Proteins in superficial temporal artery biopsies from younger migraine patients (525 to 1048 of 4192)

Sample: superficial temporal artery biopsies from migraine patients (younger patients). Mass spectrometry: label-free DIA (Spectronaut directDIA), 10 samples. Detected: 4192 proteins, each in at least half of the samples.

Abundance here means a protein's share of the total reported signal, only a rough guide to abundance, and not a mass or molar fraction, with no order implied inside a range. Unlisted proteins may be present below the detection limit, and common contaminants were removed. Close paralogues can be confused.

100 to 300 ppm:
ABI3BP Target of Nesh-SH3
ACAD8 Isobutyryl-CoA dehydrogenase, mitochondrial
ACADSB Short/branched chain specific acyl-CoA dehydrogenase, mitochondrial
ACTR3 Actin-related protein 3
ADD1 Alpha-adducin
ADH5 Alcohol dehydrogenase class-3
AGK Acylglycerol kinase, mitochondrial
AHCY Adenosylhomocysteinase
AP2M1 AP-2 complex subunit mu
ARF3/ARF1 ADP-ribosylation factor 3
ARHGAP1 Rho GTPase-activating protein 1
ARL6IP5 PRA1 family protein 3
ARL8B ADP-ribosylation factor-like protein 8B
ASPH Aspartyl/asparaginyl beta-hydroxylase
ATAD3A ATPase family AAA domain-containing protein 3A
ATL3 Atlastin-3
ATP1A3 Sodium/potassium-transporting ATPase subunit alpha-3
ATP6V0D1 V-type proton ATPase subunit d 1
AUH Methylglutaconyl-CoA hydratase, mitochondrial
AZU1 Azurocidin
BPGM Bisphosphoglycerate mutase
BSG Basigin
BST2 Bone marrow stromal antigen 2
C1QTNF5 Complement C1q tumor necrosis factor-related protein 5
CAPZA2 F-actin-capping protein subunit alpha-2
CASQ2 Calsequestrin-2
CAT Catalase
CCT4 T-complex protein 1 subunit delta
CD44 CD44 antigen
CD58 Lymphocyte function-associated antigen 3
CDH13 Cadherin-13
CDIPT CDP-diacylglycerol--inositol 3-phosphatidyltransferase
CFL2 Cofilin-2
CHCHD2 Coiled-coil-helix-coiled-coil-helix domain-containing protein 2
CILP Cartilage intermediate layer protein 1
CLIC1 Chloride intracellular channel protein 1
CLU Clusterin
CLYBL Citramalyl-CoA lyase, mitochondrial
COA3 Cytochrome c oxidase assembly factor 3 homolog, mitochondrial
COLGALT1 Procollagen galactosyltransferase 1
COX6B1 Cytochrome c oxidase subunit 6B1
CPNE3 Copine-3
CPQ Carboxypeptidase Q
DAD1 Dolichyl-diphosphooligosaccharide--protein glycosyltransferase subunit DAD1
DDAH2 Putative hydrolase DDAH2
DPM1 Dolichol-phosphate mannosyltransferase subunit 1
EEF1G Elongation factor 1-gamma
EEF2 Elongation factor 2
EIF4A1 Eukaryotic initiation factor 4A-I
ENTPD2 Ectonucleoside triphosphate diphosphohydrolase 2
ERAP1 Endoplasmic reticulum aminopeptidase 1
ERO1A ERO1-like protein alpha
ETFDH Electron transfer flavoprotein-ubiquinone oxidoreductase, mitochondrial
ETHE1 Persulfide dioxygenase ETHE1, mitochondrial
F11R Junctional adhesion molecule A
FLNB Filamin-B
FLOT1 Flotillin-1
FMOD Fibromodulin
FTH1 Ferritin heavy chain
GHITM Growth hormone-inducible transmembrane protein
GLS Glutaminase kidney isoform, mitochondrial
GNAI2 Guanine nucleotide-binding protein G(i) subunit alpha-2
GNAQ Guanine nucleotide-binding protein G(q) subunit alpha
GNB1 Guanine nucleotide-binding protein G(I)/G(S)/G(T) subunit beta-1
GNS N-acetylglucosamine-6-sulfatase
GPD1L Glycerol-3-phosphate dehydrogenase 1-like protein
GPI Glucose-6-phosphate isomerase
GSR Glutathione reductase, mitochondrial
GSTO1 Glutathione S-transferase omega-1
H6PD GDH/6PGL endoplasmic bifunctional protein
HEXB Beta-hexosaminidase subunit beta
HIBADH 3-hydroxyisobutyrate dehydrogenase, mitochondrial
HLA-B HLA class I histocompatibility antigen, B alpha chain
HSD17B4 Peroxisomal multifunctional enzyme type 2
HSPB6 Heat shock protein beta-6
IGHG3 Immunoglobulin heavy constant gamma 3
KCTD12 BTB/POZ domain-containing protein KCTD12
KDSR 3-ketodihydrosphingosine reductase
LAMA2 Laminin subunit alpha-2
LANCL1 Glutathione S-transferase LANCL1
LETM1 Mitochondrial proton/calcium exchanger protein
LGI4 Leucine-rich repeat LGI family member 4
LMOD1 Leiomodin-1
LPAR1 Lysophosphatidic acid receptor 1
LPP Lipoma-preferred partner
MACROH2A2 Core histone macro-H2A.2
MAGT1 Dolichyl-diphosphooligosaccharide--protein glycosyltransferase subunit MAGT1
MAMDC2 MAM domain-containing protein 2
MDH1 Malate dehydrogenase, cytoplasmic
ME2 NAD-dependent malic enzyme, mitochondrial
MFAP5 Microfibrillar-associated protein 5
MMP14 Matrix metalloproteinase-14
MMUT Methylmalonyl-CoA mutase, mitochondrial
MPP1 55 kDa erythrocyte membrane protein
MRGPRF Mas-related G-protein coupled receptor member F
MSN Moesin
MT-CYB Cytochrome b
MT-ND1 NADH-ubiquinone oxidoreductase chain 1
MTCH1 Mitochondrial carrier homolog 1
MYO1D Unconventional myosin-Id
NADK2 NAD kinase 2, mitochondrial
NDUFS5 NADH dehydrogenase [ubiquinone] iron-sulfur protein 5
NDUFV3 NADH dehydrogenase [ubiquinone] flavoprotein 3, mitochondrial
NFS1 Cysteine desulfurase
NME3 Nucleoside diphosphate kinase 3
NPEPPS Puromycin-sensitive aminopeptidase
PACSIN3 Protein kinase C and casein kinase substrate in neurons protein 3
PARK7 Parkinson disease protein 7
PBXIP1 Pre-B-cell leukemia transcription factor-interacting protein 1
PDGFRB Platelet-derived growth factor receptor beta
PDLIM7 PDZ and LIM domain protein 7
PDPR Pyruvate dehydrogenase phosphatase regulatory subunit, mitochondrial
PECAM1 Platelet endothelial cell adhesion molecule
PFKL ATP-dependent 6-phosphofructokinase, liver type
PFKP ATP-dependent 6-phosphofructokinase, platelet type
PGAM1 Phosphoglycerate mutase 1
PITRM1 Presequence protease, mitochondrial
PLEC Plectin
PLSCR4 Phospholipid scramblase 4
PLXNB2 Plexin-B2
PMP2 Myelin P2 protein
PPP2CB/PPP2CA Serine/threonine-protein phosphatase 2A catalytic subunit beta isoform
PRKAR1A cAMP-dependent protein kinase type I-alpha regulatory subunit
PRTN3 Myeloblastin
PRXL2A Peroxiredoxin-like 2A
PSMA7 Proteasome subunit alpha type-7
PSMB2 Proteasome subunit beta type-2
RALB Ras-related protein Ral-B
RAP2B Ras-related protein Rap-2b
RCN1 Reticulocalbin-1
RNH1 Ribonuclease inhibitor
RPL10A Large ribosomal subunit protein uL1
RPL27A Large ribosomal subunit protein uL15
RPS11 Small ribosomal subunit protein uS17
RPS16 Small ribosomal subunit protein uS9
RPS18 Small ribosomal subunit protein uS13
RPS25 Small ribosomal subunit protein eS25
RPS3 Small ribosomal subunit protein uS3
S100A11 Protein S100-A11
SCCPDH Saccharopine dehydrogenase-like oxidoreductase
SDR39U1 Epimerase family protein SDR39U1
SEC11A Signal peptidase complex catalytic subunit SEC11A
SEPTIN11 Septin-11
SERPINB1 Leukocyte elastase inhibitor
SLC1A5 Neutral amino acid transporter B(0)
SLC35A4 SLC35A4 upstream open reading frame protein
SLC43A3 Equilibrative nucleobase transporter 1
SORT1 Sortilin
SSPN Sarcospan
STEAP4 Metalloreductase STEAP4
SUB1 Activated RNA polymerase II transcriptional coactivator p15
SYNGR1 Synaptogyrin-1
SYNGR2 Synaptogyrin-2
TFAM Transcription factor A, mitochondrial
TFRC Transferrin receptor protein 1
THBS1 Thrombospondin-1
TIMM44 Mitochondrial import inner membrane translocase subunit TIM44
TIMP3 Metalloproteinase inhibitor 3
TMED1 Transmembrane emp24 domain-containing protein 1
TMEM33 Transmembrane protein 33
TMEM35A Novel acetylcholine receptor chaperone
TMX1 Thioredoxin-related transmembrane protein 1
TMX4 Thioredoxin-related transmembrane protein 4
TRAP1 Heat shock protein 75 kDa, mitochondrial
USP14 Ubiquitin carboxyl-terminal hydrolase 14

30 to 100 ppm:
A0A1B0GU97 Nuclear factor 1
AASS Alpha-aminoadipic semialdehyde synthase, mitochondrial
ABCA8 ABC-type organic anion transporter ABCA8
ABCB6 ATP-binding cassette sub-family B member 6
ABHD11 sn-1-specific diacylglycerol lipase ABHD11
ACAD9 Complex I assembly factor ACAD9, mitochondrial
ACOX1 Peroxisomal acyl-coenzyme A oxidase 1
ACSF3 Malonate--CoA ligase ACSF3, mitochondrial
ACSS1 Acetyl-coenzyme A synthetase 2-like, mitochondrial
ACSS3 Acyl-CoA synthetase short-chain family member 3, mitochondrial
ACTR1A Alpha-centractin
ADAM10 Disintegrin and metalloproteinase domain-containing protein 10
ADAMTS5 A disintegrin and metalloproteinase with thrombospondin motifs 5
ADD2 Beta-adducin
AEBP1 Adipocyte enhancer-binding protein 1
AGPAT1 1-acyl-sn-glycerol-3-phosphate acyltransferase alpha
AGRN Agrin
AK1 Adenylate kinase isoenzyme 1
AKAP12 A-kinase anchor protein 12
AKR1B1 Aldo-keto reductase family 1 member B1
AKR7A2 Aflatoxin B1 aldehyde reductase member 2
ALCAM CD166 antigen
ALDH1L2 Mitochondrial 10-formyltetrahydrofolate dehydrogenase
ALDH5A1 Succinate-semialdehyde dehydrogenase, mitochondrial
ALDOA Fructose-bisphosphate aldolase A
ALOX5AP Arachidonate 5-lipoxygenase-activating protein
ANO10 Anoctamin-10
AP2A1 AP-2 complex subunit alpha-1
AP2B1 AP-2 complex subunit beta
AP2S1 AP-2 complex subunit sigma
APOE Apolipoprotein E
APOH Beta-2-glycoprotein 1
APOO MICOS complex subunit MIC26
AQP1 Aquaporin-1
ARF4 ADP-ribosylation factor 4
ARPC1B Actin-related protein 2/3 complex subunit 1B
ART4 Ecto-ADP-ribosyltransferase 4
ATP1A2 Sodium/potassium-transporting ATPase subunit alpha-2
ATP1B2 Sodium/potassium-transporting ATPase subunit beta-2
ATP5PF ATP synthase peripheral stalk subunit F6, mitochondrial
ATP6V0A1 V-type proton ATPase 116 kDa subunit a 1
ATP6V1E1 V-type proton ATPase subunit E 1
ATP8A1 Phospholipid-transporting ATPase IA
B2M Beta-2-microglobulin
B4DLN1 cDNA FLJ60124, highly similar to Mitochondrial dicarboxylate carrier
BCS1L Mitochondrial chaperone BCS1
BDH1 D-beta-hydroxybutyrate dehydrogenase, mitochondrial
C4A Complement C4-A
CADM4 Cell adhesion molecule 4
CALHM5 Calcium homeostasis modulator protein 5
CALU Calumenin
CAMK2D Calcium/calmodulin-dependent protein kinase type II subunit delta
CAND1 Cullin-associated NEDD8-dissociated protein 1
CAP2 Adenylyl cyclase-associated protein 2
CARD19 Caspase recruitment domain-containing protein 19
CBR1 Carbonyl reductase [NADPH] 1
CCT6A T-complex protein 1 subunit zeta
CD276 CD276 antigen
CD2AP CD2-associated protein
CD55 Complement decay-accelerating factor
CD74 HLA class II histocompatibility antigen gamma chain
CDC42 Cell division control protein 42 homolog
CHMP2A Charged multivesicular body protein 2a
CHP1 Calcineurin B homologous protein 1
CISD2 CDGSH iron-sulfur domain-containing protein 2
CLIC4 Chloride intracellular channel protein 4
CNDP2 Cytosolic non-specific dipeptidase
COL12A1 Collagen alpha-1(XII) chain
COL8A2 Collagen alpha-2(VIII) chain
COQ9 Ubiquinone biosynthesis protein COQ9, mitochondrial
COX5A Cytochrome c oxidase subunit 5A, mitochondrial
COX7A2L Cytochrome c oxidase subunit 7A2-like, mitochondrial
CPNE1 Copine-1
CPT1A Carnitine O-palmitoyltransferase 1, liver isoform
CRAT Carnitine O-acetyltransferase
CRIP2 Cysteine-rich protein 2
CRYL1 Lambda-crystallin homolog
CTSZ Cathepsin Z
CYB5R1 NADH-cytochrome b5 reductase 1
CYFIP1 Cytoplasmic FMR1-interacting protein 1
DBH Dopamine beta-hydroxylase
DCTN3 Dynactin subunit 3
DDAH1 N(G),N(G)-dimethylarginine dimethylaminohydrolase 1
DDB1 DNA damage-binding protein 1
DHODH Dihydroorotate dehydrogenase (quinone), mitochondrial
DHRS4 Dehydrogenase/reductase SDR family member 4
DLD Dihydrolipoyl dehydrogenase, mitochondrial
DNAJA3 DnaJ homolog subfamily A member 3, mitochondrial
DNAJC11 DnaJ homolog subfamily C member 11
DNPEP Aspartyl aminopeptidase
DPM3 Dolichol-phosphate mannosyltransferase subunit 3
DPP4 Dipeptidyl peptidase 4
DTYMK Thymidylate kinase
DUT Deoxyuridine 5'-triphosphate nucleotidohydrolase, mitochondrial
DYNLRB1 Dynein light chain roadblock-type 1
ECE1 Endothelin-converting enzyme 1
EDIL3 EGF-like repeat and discoidin I-like domain-containing protein 3
EEF1D Elongation factor 1-delta
EHD1 EH domain-containing protein 1
ELANE Neutrophil elastase
EMC6 ER membrane protein complex subunit 6
EMILIN1 EMILIN-1
ENO1 Alpha-enolase
ENO3 Beta-enolase
EPB41L2 Band 4.1-like protein 2
EPB41L3 Band 4.1-like protein 3
ESYT1 Extended synaptotagmin-1
ESYT2 Extended synaptotagmin-2
F5 Coagulation factor V
FABP4 Fatty acid-binding protein, adipocyte
FAHD2A Oxaloacetate tautomerase FAHD2A, mitochondrial
FAM234A Protein FAM234A
FBLN1 Fibulin-1
FBLN2 Fibulin-2
FDXR NADPH:adrenodoxin oxidoreductase, mitochondrial
FERMT2 Fermitin family homolog 2
FERMT3 Fermitin family homolog 3
FGF2 Fibroblast growth factor 2
FGL2 Fibroleukin
FKBP9 Peptidyl-prolyl cis-trans isomerase FKBP9
FUNDC2 FUN14 domain-containing protein 2
GCA Grancalcin
GDI1 Rab GDP dissociation inhibitor alpha
GET3 ATPase GET3
GFM1 Elongation factor G, mitochondrial
GLO1 Lactoylglutathione lyase
GLOD4 Glyoxalase domain-containing protein 4
GMDS GDP-mannose 4,6 dehydratase
GNAO1 Guanine nucleotide-binding protein G(o) subunit alpha
GNB4 Guanine nucleotide-binding protein subunit beta-4
GP1BA Platelet glycoprotein Ib alpha chain
GP9 Platelet glycoprotein IX
GPAA1 GPI-anchor transamidase component GPAA1
GRHPR Glyoxylate reductase/hydroxypyruvate reductase
GSTM2 Glutathione S-transferase Mu 2
GUSB Beta-glucuronidase
HARS1 Histidine--tRNA ligase, cytoplasmic
HEXA Beta-hexosaminidase subunit alpha
HLA-DQA1 HLA class II histocompatibility antigen, DQ alpha 1 chain
HMGB2 High mobility group protein B2
HMGCL Hydroxymethylglutaryl-CoA lyase, mitochondrial
HPRT1 Hypoxanthine-guanine phosphoribosyltransferase
HPX Hemopexin
HRC Sarcoplasmic reticulum histidine-rich calcium-binding protein
HRG Histidine-rich glycoprotein
HSD17B12 Very-long-chain 3-oxoacyl-CoA reductase
HSD17B8 (3R)-3-hydroxyacyl-CoA dehydrogenase
HSDL2 Hydroxysteroid dehydrogenase-like protein 2
HSPA12A Heat shock 70 kDa protein 12A
HSPA4 Heat shock 70 kDa protein 4
HSPBP1 Hsp70-binding protein 1
HTRA1 Serine protease HTRA1
HTRA2 Serine protease HTRA2, mitochondrial
IBA57 Iron-sulfur cluster assembly factor IBA57, mitochondrial
IDH1 Isocitrate dehydrogenase [NADP] cytoplasmic
IGHV3-7 Immunoglobulin heavy variable 3-7
IGKV2-28/IGKV2D-28 Immunoglobulin kappa variable 2-28
IGKV4-1 Immunoglobulin kappa variable 4-1
ISOC2 Isochorismatase domain-containing protein 2
ITGA3 Integrin alpha-3
ITGAM Integrin alpha-M
ITIH4 Inter-alpha-trypsin inhibitor heavy chain H4
ITLN1 Intelectin-1
IVD Isovaleryl-CoA dehydrogenase, mitochondrial
JAM2 Junctional adhesion molecule B
KANK2 KN motif and ankyrin repeat domain-containing protein 2
KEL Kell blood group glycoprotein
KIF5B Kinesin-1 heavy chain
KPNB1 Importin subunit beta-1
L2HGDH L-2-hydroxyglutarate dehydrogenase, mitochondrial
LAMA3 Laminin subunit alpha-3
LAMB1 Laminin subunit beta-1
LAMTOR3 Ragulator complex protein LAMTOR3
LBR Delta(14)-sterol reductase LBR
LCLAT1 Lysocardiolipin acyltransferase 1
LGALS3BP Galectin-3-binding protein
LIMS1 LIM and senescent cell antigen-like-containing domain protein 1
LMAN2L VIP36-like protein
LNPK Endoplasmic reticulum junction formation protein lunapark
LSS Lanosterol synthase
LYPLAL1 Lysophospholipase-like protein 1
MAP1B Microtubule-associated protein 1B
MCCC1 Methylcrotonoyl-CoA carboxylase subunit alpha, mitochondrial
MCU Calcium uniporter protein, mitochondrial
MESD LRP chaperone MESD
MFSD10 Major facilitator superfamily domain-containing protein 10
MGST3 Glutathione S-transferase 3, mitochondrial
MMP28 Matrix metalloproteinase-28
MOGS Mannosyl-oligosaccharide glucosidase
MPDU1 Mannose-P-dolichol utilization defect 1 protein
MRC2 C-type mannose receptor 2
MRPL49 Large ribosomal subunit protein mL49
MSRB2 Methionine-R-sulfoxide reductase B2, mitochondrial
MT-CO2 Cytochrome c oxidase subunit 2
MT-ND2 NADH-ubiquinone oxidoreductase chain 2
MTARC2 Mitochondrial amidoxime reducing component 2
MTX2 Metaxin-2
MYDGF Myeloid-derived growth factor
MYO1B Unconventional myosin-Ib
NAGK N-acetyl-D-glucosamine kinase
NAPA Alpha-soluble NSF attachment protein
NDUFA7 NADH dehydrogenase [ubiquinone] 1 alpha subcomplex subunit 7
NDUFAF2 NADH dehydrogenase [ubiquinone] 1 alpha subcomplex assembly factor 2
NDUFAF4 NADH dehydrogenase [ubiquinone] 1 alpha subcomplex assembly factor 4
NDUFB3 NADH dehydrogenase [ubiquinone] 1 beta subcomplex subunit 3
NIPSNAP2 Protein NipSnap homolog 2
NIT1 Deaminated glutathione amidase
NLRX1 NLR family member X1
NOMO3/NOMO2 BOS complex subunit NOMO3
NPNT Nephronectin
NT5DC3 5'-nucleotidase domain-containing protein 3
NUCB1 Nucleobindin-1
OAT Ornithine aminotransferase, mitochondrial
OCIAD1 OCIA domain-containing protein 1
OLFML3 Olfactomedin-like protein 3
ORM2 Alpha-1-acid glycoprotein 2
OTC Ornithine transcarbamylase, mitochondrial
P4HA1 Prolyl 4-hydroxylase subunit alpha-1
PA2G4 Proliferation-associated protein 2G4
PABPC1 Polyadenylate-binding protein 1
PACSIN2 Protein kinase C and casein kinase substrate in neurons protein 2
PAFAH1B1 Platelet-activating factor acetylhydrolase IB subunit beta
PAFAH1B2 Platelet-activating factor acetylhydrolase IB subunit alpha2
PALLD Palladin
PALM Paralemmin-1
PARS2 Probable proline--tRNA ligase, mitochondrial
PARVB Beta-parvin
PCBP1 Poly(rC)-binding protein 1
PCBP2 Poly(rC)-binding protein 2
PCCB Propionyl-CoA carboxylase beta chain, mitochondrial
PDCD6IP Programmed cell death 6-interacting protein
PDIA5 Protein disulfide-isomerase A5
PDK3 [Pyruvate dehydrogenase (acetyl-transferring)] kinase isozyme 3, mitochondrial
PDLIM5 PDZ and LIM domain protein 5
PDP1 [Pyruvate dehydrogenase [acetyl-transferring]]-phosphatase 1, mitochondrial
PEBP1 Phosphatidylethanolamine-binding protein 1
PEPD Xaa-Pro dipeptidase
PFKM ATP-dependent 6-phosphofructokinase, muscle type
PGAM5 Serine/threonine-protein phosphatase PGAM5, mitochondrial
PGM1 Phosphoglucomutase-1
PLEK Pleckstrin
PLGRKT Plasminogen receptor (KT)
PLOD3 Multifunctional procollagen lysine hydroxylase and glycosyltransferase LH3
PLSCR1 Phospholipid scramblase 1
PMPCB Mitochondrial-processing peptidase subunit beta
PNP Purine nucleoside phosphorylase
PNPT1 Polyribonucleotide nucleotidyltransferase 1, mitochondrial
PODN Podocan
PODXL Podocalyxin
POFUT1 GDP-fucose protein O-fucosyltransferase 1
POLDIP2 Polymerase delta-interacting protein 2
PPP3CA Protein phosphatase 3 catalytic subunit alpha
PRAF2 PRA1 family protein 2
PREB Guanine nucleotide-exchange factor SEC12
PRX Periaxin
PSAP Prosaposin
PSMA3 Proteasome subunit alpha type-3
PSMA6 Proteasome subunit alpha type-6
PSMB6 Proteasome subunit beta type-6
PSMD8 26S proteasome non-ATPase regulatory subunit 8
PTBP1 Polypyrimidine tract-binding protein 1
PTGFRN Prostaglandin F2 receptor negative regulator
PTGS1 Prostaglandin G/H synthase 1
PTPA Serine/threonine-protein phosphatase 2A activator
PURA Transcriptional activator protein Pur-alpha
QDPR Dihydropteridine reductase
RAB10 Ras-related protein Rab-10
RAB14 Ras-related protein Rab-14
RAB18 Ras-related protein Rab-18
RAB1B Ras-related protein Rab-1B
RAB23 Ras-related protein Rab-23
RAB2A Ras-related protein Rab-2A
RAB5B Ras-related protein Rab-5B
RAB6A Ras-related protein Rab-6A
RAC1 Ras-related C3 botulinum toxin substrate 1
RCN3 Reticulocalbin-3
RMDN1 Regulator of microtubule dynamics protein 1
RP2 Protein XRP2
RPL10 Large ribosomal subunit protein uL16
RPL13 Large ribosomal subunit protein eL13
RPL15 Large ribosomal subunit protein eL15
RPL22 Large ribosomal subunit protein eL22
RPL4 Large ribosomal subunit protein uL4
RPL5 Large ribosomal subunit protein uL18
RPL6 Large ribosomal subunit protein eL6
RPL7 Large ribosomal subunit protein uL30
RPLP2 Large ribosomal subunit protein P2
RPS10-NUDT3 RPS10-NUDT3 readthrough
RPS13 Small ribosomal subunit protein uS15
RPS15A Small ribosomal subunit protein uS8
RPS2 Small ribosomal subunit protein uS5
RPS4X Small ribosomal subunit protein eS4, X isoform
RTN1 Reticulon-1
S100A13 Protein S100-A13
SACM1L Phosphatidylinositol-3-phosphatase SAC1
SCAMP4 Secretory carrier-associated membrane protein 4
SEPTIN2 Septin-2
SEPTIN7 Septin-7
SEPTIN9 Septin-9
SERPIND1 Heparin cofactor 2
SH3BGRL Adapter SH3BGRL
SH3BGRL3 SH3 domain-binding glutamic acid-rich-like protein 3
SIRT3 NAD-dependent protein deacetylase sirtuin-3, mitochondrial
SLC12A4 Solute carrier family 12 member 4
SLC1A4 Neutral amino acid transporter A
SLC25A20 Mitochondrial carnitine/acylcarnitine carrier protein
SLC25A22 Mitochondrial glutamate carrier 1
SLC29A1 Equilibrative nucleoside transporter 1
SLC6A2 Sodium-dependent noradrenaline transporter
SLPI Antileukoproteinase
SMPD4 Sphingomyelin phosphodiesterase 4
SNCG Gamma-synuclein
SNRPD3 Small nuclear ribonucleoprotein Sm D3
SNTB2 Beta-2-syntrophin
SORBS3 Vinexin
SPCS3 Signal peptidase complex subunit 3
SRC Proto-oncogene tyrosine-protein kinase Src
SRPX Sushi repeat-containing protein SRPX
STIM1 Stromal interaction molecule 1
STIP1 Stress-induced-phosphoprotein 1
STT3B Dolichyl-diphosphooligosaccharide--protein glycosyltransferase subunit STT3B
STXBP3 Syntaxin-binding protein 3
SUCLG1 Succinate--CoA ligase [ADP/GDP-forming] subunit alpha, mitochondrial
SUMF2 Inactive C-alpha-formylglycine-generating enzyme 2
SUN1 SUN domain-containing protein 1
SUPV3L1 ATP-dependent RNA helicase SUPV3L1, mitochondrial
TALDO1 Transaldolase
TGFB1I1 Transforming growth factor beta-1-induced transcript 1 protein
THEM6 Protein THEM6
TIMM50 Mitochondrial import inner membrane translocase subunit TIM50
TIMM9 Mitochondrial import inner membrane translocase subunit Tim9
TMED2 Transmembrane emp24 domain-containing protein 2
TMEM119 Transmembrane protein 119
TMEM126A Transmembrane protein 126A
TMEM256 Transmembrane protein 256
TMEM65 Transmembrane protein 65
TMLHE Trimethyllysine dioxygenase, mitochondrial
TMT1A Thiol S-methyltransferase TMT1A
TMTC3 Protein O-mannosyl-transferase TMTC3
TMX3 Protein disulfide-isomerase TMX3
TNS1 Tensin-1
TNXB Tenascin-X
TOR1AIP1 Torsin-1A-interacting protein 1
TRMT10C tRNA methyltransferase 10 homolog C
TSPAN9 Tetraspanin-9
TTR Transthyretin
TUBA4A Tubulin alpha-4A chain
UBA1 Ubiquitin-like modifier-activating enzyme 1
UBE2N Ubiquitin-conjugating enzyme E2 N
UBE2V1/UBE2V2 Ubiquitin-conjugating enzyme E2 variant 1
UCHL1 Ubiquitin carboxyl-terminal hydrolase isozyme L1
UQCC3 Ubiquinol-cytochrome-c reductase complex assembly factor 3
USP5 Ubiquitin carboxyl-terminal hydrolase 5
VAMP2 Vesicle-associated membrane protein 2
VAMP5 Vesicle-associated membrane protein 5
VAT1 Synaptic vesicle membrane protein VAT-1 homolog
VPS26A Vacuolar protein sorting-associated protein 26A
VPS35 Vacuolar protein sorting-associated protein 35
YWHAH 14-3-3 protein eta